== NPF2.10 – Protein NRT1/ PTR FAMILY 2.10 in Arabidopsis thaliana ==

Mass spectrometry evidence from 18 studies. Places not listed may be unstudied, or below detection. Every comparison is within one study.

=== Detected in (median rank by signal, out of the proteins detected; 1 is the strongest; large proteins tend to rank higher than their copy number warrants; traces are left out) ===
* leaf epidermis: #1500 of 3700 (1 study)
* leaf epidermis (Arabidopsis thaliana with Fusarium graminearum): #1700 of 3600 (1 study)
* cultured cells: #1700 of 3100 (2 studies, 1400 to 2000)
* leaf: #1800 of 2900 (4 studies, 1600 to 2100)
* seedling: #2700 of 4500 (4 studies, 2400 to 3700)
* whole plant: #2700 of 4500 (2 studies, 2700 to 2800)
* cell suspension culture: #3200 of 4800 (1 study)

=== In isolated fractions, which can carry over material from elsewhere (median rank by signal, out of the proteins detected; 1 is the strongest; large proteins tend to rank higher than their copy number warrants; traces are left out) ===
* root, plasma membrane: #730 of 4800 (1 study)

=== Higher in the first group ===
* 24 h white light vs 0 h (etiolated), in whole seedlings of Arabidopsis thaliana Col-0 grown 3 days in the dark: 2.1x (n=3)
* 48 h white light vs 0 h (etiolated), in whole seedlings of Arabidopsis thaliana Col-0 grown 3 days in the dark: 2.7x (n=3)
* 72 h white light vs 0 h (etiolated), in whole seedlings of Arabidopsis thaliana Col-0 grown 3 days in the dark: 3.8x (n=3)
* 96 h white light vs 0 h (etiolated), in whole seedlings of Arabidopsis thaliana Col-0 grown 3 days in the dark: 3.7x (n=3)
* light-grown vs dark-grown, in Arabidopsis thaliana cell suspension cultures: 2.3x (n=4)

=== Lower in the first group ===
* ciaf1-1 mutant vs wild type Col-0, in leaves of mature rosette of Arabidopsis thaliana: 1.3x (n=2)
* pNHP1 line vs wild type, in leaves of 28-day-old Arabidopsis thaliana plants: 1.5x (n=3)
* imbibed (48 h) vs after-ripened seeds, monosomal fraction, in seeds of Arabidopsis thaliana accession Cvi-0: 3.7x (n=3)
* Cvi-0 vs Col-0, imbibed seeds, polysomal fraction, in seeds of Arabidopsis thaliana accession Cvi-0 vs seeds of Arabidopsis thaliana accession Col-0: 2.2x (n=3)
* 150 mM NaCl for 2 days vs untreated, in Col-0, in seedlings of Arabidopsis thaliana Col-0: quantified only in Col-0 control (n=3)
* var1-1 mutant vs wild type, under cold stress at 12 °C, in whole Arabidopsis thaliana plants: 2.3x (n=3)